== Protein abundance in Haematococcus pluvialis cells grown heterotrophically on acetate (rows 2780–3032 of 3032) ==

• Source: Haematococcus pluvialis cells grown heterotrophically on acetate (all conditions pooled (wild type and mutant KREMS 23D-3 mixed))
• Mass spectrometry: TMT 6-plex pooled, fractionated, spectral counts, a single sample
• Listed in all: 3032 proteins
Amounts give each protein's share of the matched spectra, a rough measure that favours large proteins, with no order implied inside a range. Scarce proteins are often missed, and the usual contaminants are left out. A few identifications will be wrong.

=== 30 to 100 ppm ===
symbol	accession	protein
A0A140EB33	A0A140EB33	Thioredoxin reductase TR1
A0A872ZLT6	A0A872ZLT6	Diacylglycerol O-acyltransferase
HaLaN_00158	A0A699YI95	VASt domain-containing protein
HaLaN_00163	A0A699YFB8	Dilute domain-containing protein
HaLaN_00180	A0A699Y8T1	TPR-repeat protein
HaLaN_00322	A0A699YIR2	ANK_REP_REGION domain-containing protein
HaLaN_00472	A0A699Y6Y4	Dynein-1, subspecies f
HaLaN_00475	A0A699Y6T2	Dynein heavy chain AAA module D4 domain-containing protein
HaLaN_00567	A0A699YJA4	Flagellar associated protein
HaLaN_00659	A0A699Y7F4	WD_REPEATS_REGION domain-containing protein
HaLaN_00667	A0A699YGM4	Utp21 domain-containing protein
HaLaN_00673	A0A699Y7A4	Ser/thr protein kinase
HaLaN_00710	A0A699Y9X6	Uncharacterized protein
HaLaN_00901	A0A699YHD4	Casein kinase II subunit beta
HaLaN_00932	A0A699YT99	UBX domain-containing protein
HaLaN_00935	A0A699YAE4	Uncharacterized protein
HaLaN_00946	A0A699YHH0	ABC transporter domain-containing protein
HaLaN_00952	A0A699YK35	Elongation factor Ts
HaLaN_01270	A0A699Y8V8	Uncharacterized protein
HaLaN_01280	A0A699Y8W6	Uncharacterized protein
HaLaN_01299	A0A699YID7	Peptidase M50 domain-containing protein
HaLaN_01303	A0A699YFK9	DNA mismatch repair protein
HaLaN_01517	A0A699YIJ4	Aldedh domain-containing protein
HaLaN_01526	A0A699YIX8	LETM1 domain-containing protein
HaLaN_01650	A0A699YGB6	Flagellar associated protein
HaLaN_01830	A0A699Z9S1	Uncharacterized protein
HaLaN_01831	A0A699YAA2	Transmembrane 9 superfamily member
HaLaN_02139	A0A699YWC8	Uncharacterized protein
HaLaN_02331	A0A699YI14	ANK_REP_REGION domain-containing protein
HaLaN_02342	A0A699YBH8	Uncharacterized protein
HaLaN_02434	A0A699YBQ2	Uncharacterized protein
HaLaN_02472	A0A699YX99	Uncharacterized protein
HaLaN_02493	A0A699YE32	J domain-containing protein
HaLaN_02565	A0A699YCI2	Uncharacterized protein
HaLaN_02618	A0A699YIP8	Uncharacterized protein
HaLaN_02627	A0A699YEK1	Signal peptidase complex subunit 2
HaLaN_02649	A0A699YLU6	Leuk-A4-hydro_C domain-containing protein
HaLaN_02668	A0A699YIT5	ANK_REP_REGION domain-containing protein
HaLaN_02679	A0A699YNW7	Uncharacterized protein
HaLaN_02737	A0A699YEL3	Uncharacterized protein
HaLaN_02774	A0A699YP40	NPL4 domain-containing protein
HaLaN_02801	A0A699YP61	Serine/threonine-protein phosphatase
HaLaN_02809	A0A699YF08	Methyltransf_25 domain-containing protein
HaLaN_02903	A0A699YPD6	MFS domain-containing protein
HaLaN_03050	A0A699YFS8	Protein kinase domain-containing protein
HaLaN_03087	A0A699YDK3	Phytoene synthase
HaLaN_03204	A0A699YQ18	Aldo keto reductase
HaLaN_03327	A0A699YQE8	WD_REPEATS_REGION domain-containing protein
HaLaN_03388	A0A699YQI6	SNF2 super family
HaLaN_03622	A0A699Z425	Dynein heavy chain linker domain-containing protein
HaLaN_03627	A0A699YKX4	Uncharacterized protein
HaLaN_03918	A0A699YRK0	Coiled-coil flagellar protein, move backward only 2
HaLaN_03932	A0A699Z0L3	DNA replication factor C complex subunit 3
HaLaN_03947	A0A699YI61	Cytochrome P450 3A7
HaLaN_04113	A0A699YII7	Uncharacterized protein
HaLaN_04261	A0A699YQY5	Gamma-soluble NSF attachment protein
HaLaN_04305	A0A699YR18	Similar to prolyl oligopeptidase
HaLaN_04374	A0A699YQT3	Flap endonuclease 1
HaLaN_04425	A0A699YJ81	Uncharacterized protein
HaLaN_04443	A0A699YGK5	ANK_REP_REGION domain-containing protein
HaLaN_04634	A0A699Z250	Thioredoxin domain-containing protein
HaLaN_04644	A0A699YH12	S5A_REDUCTASE domain-containing protein
HaLaN_04655	A0A699YNZ7	SRP54 domain-containing protein
HaLaN_04736	A0A699YRK6	Uncharacterized protein
HaLaN_04765	A0A699YTB0	SDR family NAD(P)-dependent oxidoreductase
HaLaN_04829	A0A699YPE5	Cation-transporting ATPase
HaLaN_04858	A0A699YHW1	RNA 3'-terminal phosphate cyclase-like protein
HaLaN_05162	A0A699YKB9	MI domain-containing protein
HaLaN_05193	A0A699YU68	Endoplasmic reticulum transmembrane protein
HaLaN_05305	A0A699YQL3	Uncharacterized protein
HaLaN_05373	A0A699YIT2	FAD_binding_3 domain-containing protein
HaLaN_05439	A0A699Z412	Coiled-coil domain-containing protein 86
HaLaN_05508	A0A699Z455	Uncharacterized protein
HaLaN_05536	A0A699YLP6	Uncharacterized protein
HaLaN_05661	A0A699YLH7	Guanylate kinase-like domain-containing protein
HaLaN_05669	A0A699YV72	Uncharacterized protein
HaLaN_05711	A0A699YUD4	Sister chromatid cohesion protein PDS5
HaLaN_05713	A0A699YTX0	ARM repeat-containing protein
HaLaN_05996	A0A699YSC4	Nocturnin
HaLaN_06335	A0A699YWP3	RNA helicase
HaLaN_06344	A0A699YT72	CBF domain-containing protein
HaLaN_06458	A0A699YWY1	Actin-related protein 6
HaLaN_06460	A0A699YNA9	Uncharacterized protein
HaLaN_06463	A0A699YW22	Calponin-homology (CH) domain-containing protein
HaLaN_06467	A0A699YTJ5	Calponin-homology (CH) domain-containing protein
HaLaN_06476	A0A699YP16	SCP2 domain-containing protein
HaLaN_06629	A0A699YM35	Uncharacterized protein
HaLaN_06669	A0A699Z6U2	PPM-type phosphatase domain-containing protein
HaLaN_06680	A0A699YM79	Uncharacterized protein
HaLaN_06702	A0A699YM96	Uncharacterized protein
HaLaN_06749	A0A699YWQ9	Uncharacterized protein
HaLaN_06789	A0A699YUD1	Protein pelota homolog
HaLaN_06792	A0A699YP11	RNA helicase
HaLaN_06813	A0A699YP36	Uncharacterized protein
HaLaN_06928	A0A699YMV1	DUF3707 domain-containing protein
HaLaN_06975	A0A699YXA6	Uncharacterized protein
HaLaN_07007	A0A699YNC7	Secretory carrier-associated membrane protein
HaLaN_07100	A0A699YNL5	AAA_12 domain-containing protein
HaLaN_07216	A0A699YN09	Mitochondrial ribosomal protein L21
HaLaN_07408	A0A699YYZ7	MCM N-terminal domain-containing protein
HaLaN_07715	A0A699YP84	DWNN domain-containing protein
HaLaN_07865	A0A699YZP0	Glycine cleavage system T protein
HaLaN_07948	A0A699Z9T9	Aamy domain-containing protein
HaLaN_08069	A0A699ZA29	ENT domain-containing protein
HaLaN_08111	A0A699ZA56	Epimerase domain-containing protein
HaLaN_08200	A0A699YZS4	Glutamate synthetase
HaLaN_08522	A0A699YRG2	Uncharacterized protein
HaLaN_08533	A0A699YRH4	Phosphodiesterase
HaLaN_08759	A0A699Z1T1	Uncharacterized protein
HaLaN_08778	A0A699Z1T3	Uncharacterized protein
HaLaN_08806	A0A699Z073	Uncharacterized protein
HaLaN_08961	A0A699YSE4	UBX domain-containing protein
HaLaN_09038	A0A699YSR5	Uncharacterized protein
HaLaN_09081	A0A699YTU4	Sulfotransferase
HaLaN_09157	A0A699ZCU1	Uncharacterized protein
HaLaN_09280	A0A699ZD39	Cohesin subunit SA-3
HaLaN_09709	A0A699Z4C4	Uncharacterized protein
HaLaN_09786	A0A699Z4J4	Aurora kinase
HaLaN_09862	A0A699Z3E2	MIF4G domain-containing protein
HaLaN_09970	A0A699Z3R3	Uncharacterized protein
HaLaN_09996	A0A699YV24	Apocarotenoid-15,15-oxygenase
HaLaN_10042	A0A699Z568	Monopolar spindle protein 1
HaLaN_10143	A0A699Z4E3	Uncharacterized protein
HaLaN_10247	A0A699YXB2	DUF862 domain-containing protein
HaLaN_10334	A0A699YYI9	Cytochrome c oxidase assembly protein
HaLaN_10399	A0A699YXI0	Peroxisomal membrane protein PMP22
HaLaN_10437	A0A699YW20	t-SNARE coiled-coil homology domain-containing protein
HaLaN_10583	A0A699Z6J8	Uncharacterized protein
HaLaN_10595	A0A699YZ75	Uncharacterized protein
HaLaN_10959	A0A699Z6A5	Uncharacterized protein
HaLaN_11028	A0A699Z7S2	Uncharacterized protein
HaLaN_11029	A0A699ZPD0	Hydrolase_4 domain-containing protein
HaLaN_11265	A0A699YZV2	tRNA-binding domain-containing protein
HaLaN_11289	A0A699YZI8	Uncharacterized protein
HaLaN_11311	A0A699YZZ4	ClpB chaperone, Hsp100 family
HaLaN_11656	A0A699Z859	HTH La-type RNA-binding domain-containing protein
HaLaN_11690	A0A699YYU7	Uncharacterized protein
HaLaN_11745	A0A699Z8C2	Protein MOR1
HaLaN_11747	A0A699Z8R9	TOG domain-containing protein
HaLaN_11826	A0A699YZ93	Fe-S oxidoreductase
HaLaN_11904	A0A699YZC2	ATP-binding cassette transporter
HaLaN_11924	A0A699YZI0	Uncharacterized protein
HaLaN_12146	A0A699Z9B2	MSP domain-containing protein
HaLaN_12332	A0A699Z1T5	J domain-containing protein
HaLaN_12353	A0A699Z9U8	Uncharacterized protein
HaLaN_12507	A0A699ZAI0	cyclic pyranopterin monophosphate synthase
HaLaN_12574	A0A699ZAD0	Phosphoglycerate mutase
HaLaN_12590	A0A699Z3S2	Suf domain-containing protein
HaLaN_12722	A0A699Z1D4	Ubiquitin thioesterase OTU1
HaLaN_12759	A0A699Z1G5	FAM50A/XAP5 C-terminal domain-containing protein
HaLaN_12766	A0A699Z1F7	Cytochrome P450
HaLaN_12773	A0A699Z487	Phos_pyr_kin domain-containing protein
HaLaN_12981	A0A699Z4Q0	Uncharacterized protein
HaLaN_13017	A0A699ZCE5	Uncharacterized protein
HaLaN_13248	A0A699Z5D5	Cilia- and flagella-associated protein 91
HaLaN_13262	A0A699Z3W8	LTD domain-containing protein
HaLaN_13554	A0A699Z680	BTB domain-containing protein
HaLaN_13707	A0A699Z3H0	Methyltransf_21 domain-containing protein
HaLaN_14304	A0A699ZD91	Lipoic acid synthase
HaLaN_14549	A0A699ZEP1	FIST domain-containing protein
HaLaN_15020	A0A699ZA04	Uncharacterized protein
HaLaN_15073	A0A699ZHQ1	Trichohyalin-plectin-homology domain-containing protein
HaLaN_15199	A0A699ZAF9	PPIase cyclophilin-type domain-containing protein
HaLaN_15310	A0A699Z7A3	Uncharacterized protein
HaLaN_15563	A0A699ZAL3	Uncharacterized protein
HaLaN_15672	A0A699Z9E9	Gag,protease,endonuclease, reverse transcriptase,RNaseH
HaLaN_15704	A0A699ZJV3	MSP domain-containing protein
HaLaN_15776	A0A699Z8C0	Thioredoxin domain-containing protein
HaLaN_16047	A0A699ZJZ5	Molecular chaperone DnaK
HaLaN_16388	A0A699ZTX2	Uncharacterized protein
HaLaN_16535	A0A699ZE76	Queuosine salvage protein
HaLaN_16894	A0A699ZJW3	Photolyase/cryptochrome alpha/beta domain-containing protein
HaLaN_17093	A0A699ZKC3	CIA30 domain-containing protein
HaLaN_17242	A0A699ZW46	Uncharacterized protein snap34
HaLaN_17325	A0A699ZEE5	DNA helicase
HaLaN_17327	A0A699ZC13	Protein argonaute N-terminal domain-containing protein
HaLaN_17707	A0A699ZF94	DEAD box RNA helicase CiRH11
HaLaN_17711	A0A699ZLU6	Serine/threonine-protein kinase Nek4
HaLaN_17868	A0A699ZXL6	Very-long-chain 3-oxoacyl-CoA synthase
HaLaN_17883	A0A699ZP80	EF-hand domain-containing protein
HaLaN_17922	A0A699ZHY2	Autophagy-related protein
HaLaN_18144	A0A699ZPY0	Branchpoint-bridging protein
HaLaN_18154	A0A699ZG86	Ethylene-responsive transcription factor RAP2-12-like isoform X2
HaLaN_18382	A0A699ZJ78	J domain-containing protein
HaLaN_18501	A0A699ZJJ5	Bromodomain-containing protein
HaLaN_18568	A0A6A0A650	OPA3-like protein
HaLaN_18977	A0A699ZKR3	Non-specific serine/threonine protein kinase
HaLaN_18979	A0A699ZHC7	TIP41-like protein
HaLaN_19225	A0A699ZLA5	Phosphatidate cytidylyltransferase
HaLaN_19355	A0A699ZH96	Glycosyltransferase
HaLaN_19529	A0A699ZJE3	Peptidyl-prolyl cis-trans isomerase
HaLaN_20272	A0A6A0A8D7	PNPLA domain-containing protein
HaLaN_20318	A0A6A0A1E8	AAA_6 domain-containing protein
HaLaN_20461	A0A699ZLL7	Transcription factor DIVARICATA
HaLaN_20640	A0A699ZYJ7	2Fe-2S ferredoxin-type domain-containing protein
HaLaN_20718	A0A699ZPR4	D-aminoacyl-tRNA deacylase
HaLaN_20754	A0A6A0A954	Uncharacterized protein
HaLaN_20890	A0A699ZX23	Dynein heavy chain linker domain-containing protein
HaLaN_21125	A0A699ZNI4	Aamy domain-containing protein
HaLaN_21271	A0A699ZN91	ABC1 domain-containing protein
HaLaN_21432	A0A699ZPA9	Tub domain-containing protein
HaLaN_21656	A0A6A0A2Y9	Aurora kinase
HaLaN_21701	A0A699ZP40	SNRNP27 domain-containing protein
HaLaN_22137	A0A6A0A0F9	Uncharacterized protein
HaLaN_23086	A0A6A0A471	Uncharacterized protein
HaLaN_23135	A0A699ZQW5	DNA-directed RNA polymerase
HaLaN_23448	A0A6A0A1J5	BCNT-C domain-containing protein
HaLaN_23461	A0A699ZU61	Glutaredoxin domain-containing protein
HaLaN_23706	A0A699ZTL3	Protein kinase domain-containing protein
HaLaN_23823	A0A699ZSL6	Trichohyalin-plectin-homology domain-containing protein
HaLaN_24195	A0A699ZVX5	Uncharacterized protein
HaLaN_24398	A0A699ZUA3	SPX domain-containing protein
HaLaN_24482	A0A699ZTY9	Tudor domain-containing protein
HaLaN_24596	A0A6A0A2M8	Plant/F20D21-34 protein
HaLaN_24805	A0A6A0A3S7	Protein kinase domain-containing protein
HaLaN_24928	A0A6A0A4X8	Uncharacterized protein
HaLaN_25002	A0A6A0A4Y4	Uncharacterized protein
HaLaN_25054	A0A6A0A375	AAA domain-containing protein
HaLaN_26222	A0A6A0A5R2	Uncharacterized protein
HaLaN_26522	A0A6A0A6G3	Uncharacterized protein
HaLaN_26548	A0A6A0A6G0	Uncharacterized protein
HaLaN_26637	A0A6A0A6M0	Aldo keto reductase isoform B
HaLaN_26702	A0A6A0A6Z3	DUF2470 domain-containing protein
HaLaN_26759	A0A6A0A6T8	Methyltransf_11 domain-containing protein
HaLaN_26794	A0A6A0A6Y1	PAS domain-containing protein
HaLaN_26870	A0A6A0A729	UVR domain-containing protein
HaLaN_27107	A0A6A0A7Y4	Threonine deaminase
HaLaN_27638	A0A6A0A8V7	Uncharacterized protein
HaLaN_27900	A0A6A0AB37	Phosphoglycerate mutase
HaLaN_27902	A0A6A0A9G5	Uncharacterized protein
HaLaN_27906	A0A6A0A964	WD_REPEATS_REGION domain-containing protein
HaLaN_28030	A0A6A0AAH8	Dihydropyrimidine dehydrogenase (NADP(+))
HaLaN_28183	A0A6A0ACE7	Uncharacterized protein
HaLaN_28351	A0A6A0AAG2	Malate dehydrogenase
HaLaN_28911	A0A6A0ABB6	Uncharacterized protein
HaLaN_29144	A0A6A0ADB0	FHA domain-containing protein
HaLaN_29272	A0A6A0ACC9	BFN domain-containing protein
HaLaN_29365	A0A6A0ACM1	PCI domain-containing protein
HaLaN_29366	A0A6A0ACL4	RWD domain-containing protein
HaLaN_29427	A0A6A0AE52	CULLIN_2 domain-containing protein
HaLaN_29534	A0A6A0AD63	Arf-GAP domain-containing protein
HaLaN_29663	A0A6A0AD19	TPR_REGION domain-containing protein
HaLaN_29864	A0A6A0ADY6	Glutathione synthetase
HaLaN_30059	A0A6A0ADY2	Uncharacterized protein
HaLaN_30085	A0A6A0ADZ7	Uncharacterized protein
HaLaN_30918	A0A6A0AGT0	Uncharacterized protein
HaLaN_31035	A0A6A0AGP4	Uncharacterized protein
HaLaN_31053	A0A6A0AH25	Methyltransf_11 domain-containing protein
HaLaN_31505	A0A6A0AKF1	Uncharacterized protein
HaLaN_31595	A0A6A0AK46	Protein-tyrosine-phosphatase
HaLaN_32492	A0A6A0AK12	PAZ domain-containing protein
HaLaN_32967	A0A6A0ANY2	PDZ domain-containing protein
SG3EUKT976462.1	A0A2K9YRM5	Uncharacterized protein